NPC1, NPC intracellular cholesterol transporter 1 in Equus caballus

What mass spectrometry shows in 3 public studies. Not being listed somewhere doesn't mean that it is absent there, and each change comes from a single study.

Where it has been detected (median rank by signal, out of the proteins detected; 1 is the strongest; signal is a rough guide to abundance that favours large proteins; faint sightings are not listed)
myofibroblasts: no. 1500 of 3200 (1 study)
right atrium: no. 2800 of 4800 (1 study)
superficial digital flexor tendon: no. 2700 of 4600 (1 study)
deep digital flexor tendon: no. 2700 of 3900 (1 study)
left ventricle: no. 3100 of 4500 (1 study)